Title: Bos taurus MYH7 (Myosin-7) [Q9BE39]

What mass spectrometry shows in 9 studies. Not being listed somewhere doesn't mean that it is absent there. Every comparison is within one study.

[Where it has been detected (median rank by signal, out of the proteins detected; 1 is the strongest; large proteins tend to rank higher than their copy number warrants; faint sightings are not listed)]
- longissimus thoracis muscle	#3 of 600 (1 study)
- skeletal muscle	#7 of 580 (2 studies, 4 to 10)
- foodcrust	#57 of 230 (1 study)
- milk (Bos mutus with Bos taurus)	#130 of 410 (1 study)
- milk	#170 of 410 (1 study)
- Brie cheese (microbial community with Bos taurus)	#900 of 1400 (1 study)
- myoblasts	#3300 of 4800 (1 study)

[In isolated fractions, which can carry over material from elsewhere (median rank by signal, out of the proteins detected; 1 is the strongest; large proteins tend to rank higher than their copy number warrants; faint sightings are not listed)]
- heart, mitochondria	#140 of 3500 (1 study)
- bone, hydroxylamine extract	#78 of 410 (1 study)
- bone, hydroxylamine extract of residue	#76 of 290 (1 study)
- bone, guanidine HCl extract	#110 of 620 (1 study)

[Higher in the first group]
- conventional differentiation medium vs undifferentiated myoblasts in myoblast medium [primary bovine myoblast lines derived from skeletal muscle and expanded in culture]: 1.5-fold (n=2)